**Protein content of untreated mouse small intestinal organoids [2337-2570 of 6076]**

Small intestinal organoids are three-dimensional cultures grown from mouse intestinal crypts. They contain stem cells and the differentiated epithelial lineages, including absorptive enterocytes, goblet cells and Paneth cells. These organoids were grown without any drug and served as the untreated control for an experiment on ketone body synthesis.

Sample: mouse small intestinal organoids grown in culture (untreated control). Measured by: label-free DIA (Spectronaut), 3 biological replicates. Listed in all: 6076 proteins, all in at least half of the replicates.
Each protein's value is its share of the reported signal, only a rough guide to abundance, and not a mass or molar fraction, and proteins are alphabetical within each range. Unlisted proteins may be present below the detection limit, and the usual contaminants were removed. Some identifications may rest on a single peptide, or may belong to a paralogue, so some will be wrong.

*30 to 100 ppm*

• Abhd11
• Abi1
• Acad10
• Acp3
• Adrm1
• Agk
• Agpat1
• Ahcyl1
• Ahcyl2
• Akap12
• Akr1b7
• Ano6
• Ap3m1
• Aqr
• Arfgef3
• Arhgef1
• Arl2
• Atp5mc2/Atp5mc3/Atp5mc1
• Atp6ap2
• Atp6v0a2
• Atp6v1h
• Atpaf2
• Auh
• Baiap2l2
• Bco1
• Ca13
• Camk1d
• Cant1
• Ccdc25
• Ccdc93
• Cd47
• Cdipt
• Cfdp1
• Cggbp1
• Chmp5
• Chrac1
• Ckmt2
• Clic4
• Clpb
• Cnih4
• Cnot2
• Cnot9
• Commd3
• Commd4
• Cpd
• Crkl
• Cryzl1
• Cul2
• Cul4b
• Cwf19l1
• Decr2
• Dennd2d
• Dhx30
• Dhx36
• Dlg1
• Dock1
• Dpm3
• Ecpas
• Eea1
• Eif2b2
• Emc3
• Ephb2
• Eps8
• Exosc4
• Exosc6
• F11r
• Faf1
• Fam98a
• Fnbp1l
• Fto
• G6pc3
• Gemin5
• Gmfb
• Gon4l
• Gtf2f1
• Gtf2f2
• Gyg1
• Hddc2
• Heatr3
• Hectd3
• Hk2
• Ibtk
• Ifi30
• Igf2bp2
• Igf2r
• Ipo11
• Ipo9
• Irf2bp2
• Ivns1abp
• Kpna6
• Kyat3
• L2hgdh
• Larp7
• Lars2
• Ldlr
• LRWD1
• Luc7l3
• Lxn
• Mak16
• Marcksl1
• Mfge8
• Mgat4a
• Mocs1
• Mov10
• Mpc1
• Mrpl27
• Mrps18a
• Mrps35
• Mrrf
• Mtnd4
• Mycbp
• Naa50
• Naaladl1
• Naip2
• Napg
• Ndrg3
• Ndufaf7
• Nelfa
• Nemf
• Nfib
• Nfyc
• Niban2
• Nip7
• Nsf
• Nudt2
• Nup210
• Nup35
• Ocln
• Oga
• Opa3
• Osgep
• P10404 MLV-related proviral Env polyprotein
• Pak1
• Pak1ip1
• Pbld1
• Pbrm1
• Pef1
• Phpt1
• Pigk
• Pno1
• Polr1b
• Ppan
• Ppm1g
• Ppme1
• Ppp1r10
• Ppp4r3a
• Ppt1
• Prkar1a
• Prkcd
• Prmt5
• Prodh2
• Prrc2a
• Ptbp3
• Pter
• Ptgr3
• Ptpn2
• Pum3
• Pura
• Pygl
• Q8WUR0 Protein C19orf12 homolog
• Rab8a
• Rabac1
• Rabggta
• Rcl1
• Rpl7l1
• Rpp25
• Sar1a
• Sars2
• Selenoi
• Slc12a9
• Slc16a3
• Slc4a7
• Sltm
• Smarcb1
• Smndc1
• Spag7
• Spryd4
• Spta1
• Stag2
• Stk24
• Strbp
• Stx7
• Supt5h
• Taok3
• Tbc1d15
• Tcaf2
• Tcof1
• Thumpd3
• Thyn1
• Tial1
• Timm10
• Tjp3
• Tk1
• Tmbim6
• Tmem126a
• Tmem14c
• Tmem205
• Tmem41a
• Tmem43
• Tmem70
• Tmx3
• Tnks
• Tnpo3
• Trappc10
• Trir
• Trmt6
• Tsnax
• Tspo
• Tsr2
• Ttc1
• Uap1
• Uba6
• Ube2m
• Ube2z
• Ufsp2
• Utp6
• Vac14
• Vapb
• Vkorc1l1
• Vps25
• Vps26b
• Vps26c
• Vps4b
• Wapl
• Wdr12
• Xab2
• Xpo4
• Xpo5
• Yes1
• Zc3hc1
• Zdhhc13
• Zdhhc21
• Zkscan3
• Znf326